# LOC100789705 (ATP synthase subunit beta) in Glycine max [I1NFS4]

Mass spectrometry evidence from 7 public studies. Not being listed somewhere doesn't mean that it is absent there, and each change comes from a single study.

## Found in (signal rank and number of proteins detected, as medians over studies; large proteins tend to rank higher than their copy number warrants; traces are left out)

root: #12 of 5500 (1 study)
leaf (Glycine max with Tetranychus urticae): #190 of 840 (1 study)
leaf: #450 of 4500 (2 studies, 69 to 840)
alternative protein food: #450 of 4300 (1 study)
radicle: #690 of 3100 (1 study)
seed: #1000 of 3500 (1 study)

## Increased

leaves of soybean plants (Glycine max); Tetranychus urticae infestation (21 days) vs not infested: 2.5x (n=3)

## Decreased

first trifoliate leaves of soybean (Williams 82) seedlings grown hydroponically; low phosphate vs high phosphate: quantified only in High phosphate (n=3)